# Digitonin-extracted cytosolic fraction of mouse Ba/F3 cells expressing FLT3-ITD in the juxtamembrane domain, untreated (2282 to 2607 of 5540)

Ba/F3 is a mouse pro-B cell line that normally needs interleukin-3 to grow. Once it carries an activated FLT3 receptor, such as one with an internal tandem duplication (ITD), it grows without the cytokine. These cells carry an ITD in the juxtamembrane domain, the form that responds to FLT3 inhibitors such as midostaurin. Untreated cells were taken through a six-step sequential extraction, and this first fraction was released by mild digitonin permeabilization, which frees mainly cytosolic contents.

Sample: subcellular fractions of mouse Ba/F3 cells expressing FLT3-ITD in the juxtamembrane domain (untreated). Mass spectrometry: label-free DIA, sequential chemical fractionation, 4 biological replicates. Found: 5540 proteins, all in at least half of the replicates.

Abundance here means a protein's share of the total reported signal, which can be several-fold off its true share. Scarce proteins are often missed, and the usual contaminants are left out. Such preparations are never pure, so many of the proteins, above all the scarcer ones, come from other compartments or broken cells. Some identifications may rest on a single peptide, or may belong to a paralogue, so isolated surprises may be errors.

- Dmxl2	62 ppm, annotated in: cytoplasmic vesicle and secretory vesicle
- Rbm5	62 ppm, annotated in: nucleus
- Bud31	62 ppm, annotated in: nucleus
- Snx15	62 ppm, annotated in: cytoplasm and membrane
- Ccnt1	62 ppm, annotated in: nucleus
- Kti12	62 ppm
- Pitpnb	62 ppm, annotated in: Golgi and endoplasmic reticulum
- Rabgap1	62 ppm, annotated in: cytoplasm and cytosol
- Chtf18	62 ppm, annotated in: nucleus
- Tra2a	62 ppm, annotated in: nucleus
- Mrtfb	62 ppm, annotated in: nucleus
- Gabarapl2	62 ppm, annotated in: cytoplasmic vesicle and autophagosome
- Cdc16	62 ppm
- Ppip5k2	61 ppm, annotated in: cytoplasm and cytosol
- Eef1akmt4	61 ppm, detected in 3 of 4
- Nup85	61 ppm, annotated in: nucleus and nuclear pore complex
- Rbpj	61 ppm, annotated in: nucleus and cytoplasm
- Pts	61 ppm
- Brwd1	61 ppm, detected in 3 of 4, annotated in: cytoplasm and nucleus
- Asap1	61 ppm, annotated in: cytoplasm and membrane
- Mvd	61 ppm, annotated in: cytoplasm
- Tec	61 ppm, annotated in: cytoplasm and cell membrane
- Shq1	61 ppm, annotated in: cytoplasm and cytosol
- Ccdc124	61 ppm, annotated in: cytoplasm and cytoskeleton
- Chaf1a	61 ppm, annotated in: nucleus
- Nup188	61 ppm, annotated in: nucleus and nuclear pore complex
- Hnrnpa3	61 ppm, annotated in: nucleus
- Ugp2	61 ppm, annotated in: cytoplasm
- Myo18a	61 ppm, annotated in: Golgi and cytoplasm
- Tbc1d23	61 ppm, annotated in: Golgi and cytoplasmic vesicle
- Sec13	61 ppm, annotated in: cytoplasmic vesicle and copii-coated vesicle membrane
- Ppif	61 ppm, annotated in: mitochondrion
- Rpap1	61 ppm, annotated in: nucleus
- Setd3	61 ppm, annotated in: cytoplasm and nucleus
- Map2k3	61 ppm
- Ttc37	61 ppm
- Arid3a	61 ppm, annotated in: nucleus and cytoplasm
- Tma16	61 ppm, annotated in: nucleus
- Cdc26	60 ppm, annotated in: nucleus
- Aamp	60 ppm
- Amdhd2	60 ppm
- Sec23a	60 ppm, annotated in: cytoplasmic vesicle and copii-coated vesicle membrane
- Marf1	60 ppm, annotated in: peroxisome
- Telo2	60 ppm, annotated in: cytoplasm and membrane
- Sra1	60 ppm, annotated in: nucleus and cytoplasm
- Bloc1s5	60 ppm
- Rnf114	60 ppm, annotated in: cytoplasm and nucleus
- Eps15	60 ppm, annotated in: cytoplasm and cell membrane
- Renbp	60 ppm
- Fam107b	60 ppm
- Hgs	60 ppm, annotated in: cytoplasm and early endosome membrane
- Sirt7	60 ppm, annotated in: nucleus and nucleolus
- Thap12	60 ppm
- Ezh2	60 ppm, annotated in: nucleus and chromosome
- Arfip1	60 ppm, annotated in: Golgi
- Sik3	60 ppm, annotated in: cytoplasm
- Tarbp1	60 ppm
- Fhod1	60 ppm, annotated in: cytoplasm and cytosol
- Cyfip2	60 ppm, annotated in: cytoplasm and nucleus
- Abhd4	60 ppm
- Pmm2	60 ppm, annotated in: cytoplasm
- Ptpn12	60 ppm, annotated in: cytoplasm and cell junction
- Me2	60 ppm, annotated in: mitochondrion
- Lrrc59	60 ppm, annotated in: microsome membrane and endoplasmic reticulum
- Spag7	60 ppm, annotated in: nucleus
- Mtr	60 ppm, annotated in: cytoplasm
- Rgp1	60 ppm, detected in 3 of 4, annotated in: cytoplasm and cytosol
- Rprd2	59 ppm
- Psmg2	59 ppm, annotated in: nucleus
- Sesn2	59 ppm, detected in 3 of 4, annotated in: cytoplasm
- Exosc6	59 ppm, annotated in: cytoplasm and nucleus
- Tango2	59 ppm, annotated in: cytoplasm and mitochondrion
- Mov10	59 ppm, annotated in: cytoplasm and p-body
- Nadk	59 ppm
- Fbxl8	59 ppm
- Lrrc57	59 ppm, detected in 3 of 4, annotated in: membrane
- Emg1	59 ppm, annotated in: nucleus and nucleolus
- 2310057M21Rik	59 ppm
- Arhgef7	59 ppm, annotated in: cell junction and focal adhesion
- Hagh	59 ppm, annotated in: mitochondrion and cytoplasm
- Cript	59 ppm, annotated in: cytoplasm and synapse
- Nsmce1	59 ppm, annotated in: nucleus and chromosome
- Rsbn1l	59 ppm
- Ebna1bp2	59 ppm, annotated in: nucleus and nucleolus
- Ppfibp1	59 ppm, annotated in: cytoplasm and cell cortex
- Cnpy4	59 ppm, detected in 3 of 4, annotated in: secreted
- Ppp1r12a	59 ppm, annotated in: cytoplasm and cytoskeleton
- Stat6	59 ppm, annotated in: cytoplasm and nucleus
- Ogfr	59 ppm, annotated in: cytoplasm and nucleus
- Kras	59 ppm, annotated in: cell membrane and endomembrane system
- Ypel5	59 ppm, annotated in: nucleus and cytoplasm
- Nat10	59 ppm, annotated in: nucleus and nucleolus
- Sfr1	59 ppm, annotated in: nucleus
- Utp18	59 ppm, annotated in: nucleus and nucleolus
- Exoc5	59 ppm, annotated in: cytoplasm and midbody
- Dctn3	59 ppm, annotated in: cytoplasm and cytoskeleton
- Rbbp5	59 ppm, annotated in: nucleus
- Dnajc8	59 ppm, annotated in: nucleus
- Chmp3	59 ppm, annotated in: cytoplasm and cytosol
- Rrs1	59 ppm, annotated in: nucleus and nucleolus
- Arnt	59 ppm, annotated in: nucleus
- Epx	59 ppm, annotated in: cytoplasmic granule
- Polr2f	59 ppm, annotated in: nucleus and nucleolus
- Ehd2	59 ppm, annotated in: cell membrane and membrane
- Sla2	58 ppm, annotated in: cytoplasm and cell membrane
- Fbxo38	58 ppm, annotated in: cytoplasm and cytosol
- Acbd6	58 ppm, annotated in: cytoplasm and nucleus
- Safb2	58 ppm, annotated in: cytoplasm and nucleus
- Ddx58	58 ppm
- Ttk	58 ppm
- Lamp2	58 ppm, annotated in: lysosome and endosome membrane
- Fblim1	58 ppm, annotated in: cell junction and focal adhesion
- Dtx3l	58 ppm, annotated in: cytoplasm and nucleus
- Rfc3	58 ppm, annotated in: nucleus
- Dgkz	58 ppm, annotated in: nucleus and cytoplasm
- Naa10	58 ppm, annotated in: cytoplasm and nucleus
- Itpk1	58 ppm
- Glud1	58 ppm, detected in 3 of 4, annotated in: mitochondrion and endoplasmic reticulum
- Plekho2	58 ppm
- Map4k5	58 ppm, annotated in: cytoplasm
- Tatdn1	58 ppm, annotated in: nucleus
- Psd4	58 ppm, annotated in: cell membrane and cell projection
- Zfc3h1	58 ppm
- Upf3b	58 ppm
- Nanp	58 ppm
- Sfxn2	58 ppm, detected in 3 of 4, annotated in: mitochondrion
- Rbbp9	58 ppm
- Stambp	58 ppm, annotated in: nucleus and membrane
- Dcun1d1	58 ppm, annotated in: nucleus and cytoplasm
- Stxbp1	58 ppm, annotated in: cytoplasm and cytosol
- Ddx41	58 ppm, annotated in: nucleus and cytoplasm
- Polr3b	58 ppm, annotated in: nucleus and cytoplasm
- Dnajc13	57 ppm
- Ccdc97	57 ppm, annotated in: nucleus
- Trove2	57 ppm
- Appl1	57 ppm, annotated in: early endosome membrane and nucleus
- Unc45a	57 ppm, annotated in: cytoplasm and perinuclear region
- Appl2	57 ppm, annotated in: early endosome membrane and nucleus
- Rnf219	57 ppm
- Ncstn	57 ppm, annotated in: membrane and cytoplasmic vesicle membrane
- Fancd2	57 ppm, annotated in: nucleus
- Rpp40	57 ppm, annotated in: nucleus and nucleolus
- Limd1	57 ppm, annotated in: cytoplasm and nucleus
- Stau1	57 ppm, annotated in: cytoplasm and rough endoplasmic reticulum
- Maea	57 ppm, annotated in: cytoplasm and nucleus
- Herc2	57 ppm, annotated in: cytoplasm and cytoskeleton
- Mtrr	57 ppm, annotated in: cytoplasm
- Commd10	57 ppm, annotated in: cytoplasm and nucleus
- Med27	57 ppm, annotated in: nucleus
- Phpt1	57 ppm, annotated in: cytoplasm
- Tgfb1	57 ppm, annotated in: secreted and extracellular space
- Crot	57 ppm, annotated in: peroxisome
- Mdc1	57 ppm, annotated in: nucleus and chromosome
- Skiv2l	57 ppm
- Tmed10	57 ppm, detected in 3 of 4, annotated in: endoplasmic reticulum and Golgi
- Rfc1	57 ppm, annotated in: nucleus
- Arfgef1	57 ppm, annotated in: cytoplasm and perinuclear region
- Ubr7	57 ppm
- Prpf18	57 ppm, annotated in: nucleus
- Bag5	56 ppm
- Gins2	56 ppm, annotated in: nucleus and chromosome
- Pik3r4	56 ppm, annotated in: late endosome and cytoplasmic vesicle
- Prune1	56 ppm, annotated in: cytoplasm and nucleus
- Enoph1	56 ppm, annotated in: cytoplasm and nucleus
- Add1	56 ppm, annotated in: cytoplasm and cytoskeleton
- Ifrd2	56 ppm
- Trip4	56 ppm, annotated in: nucleus and cytoplasm
- Emd	56 ppm, annotated in: nucleus
- Pofut1	56 ppm, annotated in: endoplasmic reticulum
- Slc1a5	56 ppm, annotated in: cell membrane and melanosome
- Haus2	56 ppm, annotated in: cytoplasm and cytoskeleton
- Nelfcd	56 ppm, annotated in: nucleus
- Eml3	56 ppm, annotated in: cytoplasm and cytoskeleton
- Larp4b	56 ppm, annotated in: cytoplasm and cytosol
- Llgl1	56 ppm, annotated in: early endosome membrane and Golgi
- Cdk5rap3	56 ppm, annotated in: endoplasmic reticulum and cytoplasm
- Fli1	56 ppm, annotated in: nucleus
- Fyb1	56 ppm, annotated in: cytoplasm and nucleus
- Nol7	56 ppm, annotated in: nucleus and nucleolus
- Dhps	56 ppm
- Ankhd1	56 ppm
- Tmpo	56 ppm
- Rrp1b	56 ppm, detected in 3 of 4, annotated in: nucleus and nucleolus
- N4bp1	56 ppm, annotated in: cytoplasm and cytosol
- Tubgcp3	56 ppm, annotated in: cytoplasm and cytoskeleton
- Spi1	56 ppm, detected in 2 of 4, annotated in: nucleus
- Zwilch	56 ppm, annotated in: chromosome and centromere
- Tomm34	56 ppm, annotated in: cytoplasm and mitochondrion
- Sap18	56 ppm, annotated in: nucleus and cytoplasm
- Ptma	56 ppm, annotated in: nucleus
- Top3b	56 ppm
- Pop7	55 ppm, annotated in: nucleus and nucleolus
- Nccrp1	55 ppm, detected in 3 of 4, annotated in: cytoplasm
- Mtmr6	55 ppm, annotated in: cytoplasm and endoplasmic reticulum
- Rngtt	55 ppm, annotated in: nucleus
- Npc2	55 ppm, annotated in: secreted and endoplasmic reticulum
- Slc4a1ap	55 ppm
- Snrpd1	55 ppm, annotated in: cytoplasm and cytosol
- Unc13d	55 ppm, annotated in: cytoplasm and membrane
- Sh3glb2	55 ppm, annotated in: cytoplasm
- Cyb5r3	55 ppm, annotated in: endoplasmic reticulum and mitochondrion
- Ctu1	55 ppm, annotated in: cytoplasm
- Mthfd1l	55 ppm, detected in 3 of 4, annotated in: mitochondrion
- Slc30a1	55 ppm, annotated in: cell membrane and basolateral cell membrane
- Chkb	55 ppm
- Knop1	55 ppm, annotated in: nucleus and nucleolus
- Gng12	55 ppm, annotated in: cell membrane
- Pop4	55 ppm, annotated in: nucleus and nucleolus
- Akap8	55 ppm, annotated in: nucleus and nucleolus
- Me1	55 ppm, annotated in: cytoplasm
- Agfg1	55 ppm, annotated in: nucleus and cytoplasmic vesicle
- Nmrk1	55 ppm
- Cdk12	55 ppm, annotated in: nucleus
- Ctbs	55 ppm, detected in 3 of 4, annotated in: lysosome
- Oard1	55 ppm, annotated in: nucleus and nucleoplasm
- Hdac2	55 ppm, annotated in: nucleus and cytoplasm
- Nudt3	55 ppm, annotated in: cytoplasm and nucleus
- Ube2a	55 ppm, annotated in: late endosome and lysosome
- Akt1s1	55 ppm, annotated in: cytoplasm and cytosol
- Vps13a	55 ppm, annotated in: mitochondrion and endoplasmic reticulum
- Stk38	55 ppm, annotated in: nucleus and cytoplasm
- Numa1	55 ppm, detected in 3 of 4, annotated in: nucleus and nucleoplasm
- Ints14	55 ppm, annotated in: nucleus
- Ccdc6	55 ppm, annotated in: cytoplasm and cytoskeleton
- Sep-08	55 ppm
- Ints11	55 ppm, annotated in: nucleus and cytoplasm
- Trip11	55 ppm
- Mta1	55 ppm, annotated in: nucleus and cytoplasm
- Plod1	55 ppm, annotated in: rough endoplasmic reticulum membrane
- Tiprl	54 ppm, annotated in: cytoplasm
- Gbp7	54 ppm, annotated in: cytoplasmic vesicle membrane
- Rps6ka4	54 ppm, annotated in: nucleus
- Rab3gap1	54 ppm, annotated in: cytoplasm and endoplasmic reticulum
- Rad1	54 ppm, annotated in: nucleus
- Hyi	54 ppm
- Racgap1	54 ppm, annotated in: nucleus and cytoplasm
- Dock5	54 ppm, annotated in: cytoplasm and cell membrane
- Ssh3	54 ppm, annotated in: cytoplasm and cytoskeleton
- Kdm4b	54 ppm, annotated in: nucleus
- Trappc6a	54 ppm, annotated in: Golgi and endoplasmic reticulum
- Arhgap6	54 ppm, annotated in: cytoplasm
- Prpf3	54 ppm, annotated in: nucleus
- Fn3krp	54 ppm
- Kdelc1	54 ppm
- Igfbp4	53 ppm, annotated in: secreted
- Tut4	53 ppm, annotated in: nucleus and cytoplasm
- Picalm	53 ppm, annotated in: cell membrane and membrane
- Fbxo3	53 ppm, annotated in: nucleus
- Gnpda2	53 ppm, annotated in: cytoplasm
- Ubr1	53 ppm, annotated in: cytoplasm and cytosol
- Tut1	53 ppm, annotated in: nucleus and nucleolus
- Med28	53 ppm, annotated in: nucleus and cytoplasm
- Ccny	53 ppm, annotated in: cell membrane
- Glg1	53 ppm, annotated in: cell membrane and Golgi
- Nup43	53 ppm, annotated in: chromosome and centromere
- Eci1	53 ppm, detected in 3 of 4, annotated in: mitochondrion
- Dlgap4	53 ppm, annotated in: membrane
- Kif23	53 ppm, annotated in: nucleus and cytoplasm
- Lhpp	53 ppm, annotated in: cytoplasm and nucleus
- Babam2	53 ppm, annotated in: cytoplasm and nucleus
- Tbl1xr1	53 ppm, annotated in: nucleus
- Osgep	53 ppm, annotated in: cytoplasm and nucleus
- Pck2	53 ppm, annotated in: mitochondrion
- Ythdf2	53 ppm, annotated in: cytoplasm and cytosol
- Diaph2	53 ppm
- Chd8	53 ppm, annotated in: nucleus
- Wdr4	53 ppm, annotated in: nucleus and chromosome
- Nucks1	53 ppm, annotated in: nucleus and chromosome
- Scarb2	53 ppm, annotated in: lysosome
- Nop2	53 ppm, annotated in: nucleus and nucleolus
- Lrrc20	53 ppm
- Sbf1	53 ppm, annotated in: cytoplasm and perinuclear region
- Ubr2	53 ppm, annotated in: nucleus and chromosome
- Dph5	53 ppm
- Suz12	53 ppm, annotated in: nucleus and chromosome
- Hip1r	53 ppm, annotated in: cytoplasm and perinuclear region
- Fam45a	53 ppm, detected in 3 of 4
- Brk1	52 ppm, annotated in: cytoplasm and cytoskeleton
- Cmip	52 ppm, annotated in: nucleus and cytoplasm
- Abraxas2	52 ppm, annotated in: cytoplasm and nucleus
- Pex19	52 ppm, annotated in: cytoplasm and peroxisome
- Wapl	52 ppm, annotated in: nucleus and chromosome
- Dhx30	52 ppm, annotated in: cytoplasm and mitochondrion
- Nusap1	52 ppm, annotated in: cytoplasm and nucleus
- Eif1ax	52 ppm, annotated in: cytoplasm
- Tufm	52 ppm, detected in 3 of 4, annotated in: mitochondrion
- Myef2	52 ppm, annotated in: nucleus
- Tdp1	52 ppm, annotated in: nucleus and cytoplasm
- Cog8	52 ppm, annotated in: Golgi
- Aim2	52 ppm, annotated in: cytoplasm and inflammasome
- Kcmf1	52 ppm, annotated in: cytoplasm and late endosome
- Dnajb1	52 ppm, annotated in: cytoplasm and nucleus
- Trmt10c	52 ppm, detected in 2 of 4, annotated in: mitochondrion
- Eea1	52 ppm, annotated in: cytoplasm and early endosome membrane
- Hmg20b	52 ppm, annotated in: nucleus and chromosome
- Pfkfb3	52 ppm
- Ubap1	52 ppm, annotated in: cytoplasm and cytosol
- Prpf6	52 ppm, annotated in: nucleus and nucleoplasm
- 8030462N17Rik	52 ppm, detected in 3 of 4
- Nfatc1	52 ppm, annotated in: cytoplasm and nucleus
- Tssc4	52 ppm, annotated in: nucleus and cytoplasm
- Vps51	52 ppm, annotated in: Golgi and recycling endosome
- Spast	52 ppm, annotated in: membrane and endoplasmic reticulum
- Prkra	52 ppm, annotated in: cytoplasm and perinuclear region
- Dmxl1	52 ppm
- Rab5c	52 ppm, annotated in: cell membrane and early endosome membrane
- Noct	52 ppm, annotated in: cytoplasm and nucleus
- Osbpl1a	52 ppm, annotated in: late endosome
- Nsun6	51 ppm, annotated in: cytoplasm
- Cr1l	51 ppm, annotated in: membrane
- Ubap2	51 ppm, annotated in: nucleus and chromosome
- Pip4k2a	51 ppm, annotated in: cell membrane and nucleus
- Ncoa4	51 ppm, annotated in: cytoplasmic vesicle and autophagosome
- Ppp3cb	51 ppm, annotated in: cytoplasm
- Map2k2	51 ppm, annotated in: cytoplasm and membrane
- 2410004B18Rik	51 ppm
- Dync1i2	51 ppm, annotated in: cytoplasm and cytoskeleton
- Rab4a	51 ppm, annotated in: membrane and cytoplasm
- Arhgap30	51 ppm, annotated in: cytoplasmic vesicle
- Hsd17b12	51 ppm, detected in 3 of 4, annotated in: endoplasmic reticulum
- Aven	51 ppm, annotated in: endomembrane system
- Gatd3a	51 ppm, detected in 3 of 4
- Fhl3	51 ppm, annotated in: nucleus and cytoplasm
- Dcp1a	51 ppm, annotated in: cytoplasm and p-body
- Pip4k2c	51 ppm, annotated in: endoplasmic reticulum and cytoplasm
- Stat2	51 ppm, annotated in: cytoplasm and nucleus